# CerP 34:0

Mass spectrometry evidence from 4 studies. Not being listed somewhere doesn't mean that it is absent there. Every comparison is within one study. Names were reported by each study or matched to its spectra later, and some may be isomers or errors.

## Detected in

Huh7 cells (Homo sapiens): 1 study
Huh-7 Lok cells (Homo sapiens): 1 study
blood serum (Homo sapiens): 1 study
pancreatic cyst fluid (Homo sapiens): 1 study